dgt – Probable deoxyguanosinetriphosphate triphosphohydrolase in Pseudomonas aeruginosa

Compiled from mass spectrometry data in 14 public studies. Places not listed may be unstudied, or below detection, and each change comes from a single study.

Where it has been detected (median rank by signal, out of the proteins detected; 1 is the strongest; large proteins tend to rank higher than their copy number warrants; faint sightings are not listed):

• cultured cells (Pseudomonas aeruginosa with Pseudomonas phage WCHPA-P1)  no. 1200 of 3400 (1 study)
• cultured cells  no. 1400 of 2900 (12 studies, middle half 1100 to 1800)
• pellicle biofilm  no. 1200 of 1800 (1 study)
• cultured cells (Pseudomonas aeruginosa with Pseudomonas phage phiKZ)  no. 1900 of 3000 (2 studies, 1600 to 2200)

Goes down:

• nutrient-replete growth vs 48 h nitrogen starvation [Pseudomonas aeruginosa UCBPP-PA14 cells in MOPS minimal medium]: 3.6-fold (n=4)